== Caenorhabditis elegans txdc-12.2, Thioredoxin domain-containing protein ==

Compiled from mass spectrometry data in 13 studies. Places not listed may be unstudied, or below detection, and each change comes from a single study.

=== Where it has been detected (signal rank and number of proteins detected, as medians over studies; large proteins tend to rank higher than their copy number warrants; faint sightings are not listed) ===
- young adult  no. 670 of 3000 (2 studies, 570 to 760)
- whole organism  no. 970 of 4500 (5 studies, 540 to 1700)
- adult worm  no. 730 of 2100 (1 study)
- L4 larva  no. 670 of 1700 (1 study)
- whole animal  no. 1600 of 5000 (3 studies, 830 to 1600)

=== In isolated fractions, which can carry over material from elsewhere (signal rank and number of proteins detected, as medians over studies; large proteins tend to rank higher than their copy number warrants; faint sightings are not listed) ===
- whole animal, insoluble fraction  no. 430 of 3900 (1 study)
- whole animal, polysomes  no. 590 of 2900 (1 study)

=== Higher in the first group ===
- single whole aged Caenorhabditis elegans worms | mobility class C vs mobility class B | 1.7-fold (n=10)
- insoluble protein aggregates from Caenorhabditis elegans | day 6 vs day 0, wild type | 1.6-fold (n=3)

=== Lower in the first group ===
- single whole adult Caenorhabditis elegans worms | adult day 10 vs adult day 1 | 3.8-fold (n=10)
- single whole adult Caenorhabditis elegans worms | adult day 10 vs adult day 5 | 3.2-fold (n=10)
- whole 4-day-old adult Caenorhabditis elegans EG1285 unc-47p::GFP GABAergic reporter worms | 200 µg/mL silica nanoparticles vs water mock control | 4.4-fold (n=6)

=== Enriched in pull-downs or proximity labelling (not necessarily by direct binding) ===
- GFP-Trap pull-downs from Caenorhabditis elegans | GCN-1 pull-down vs N2 control | 3.3-fold (n=3)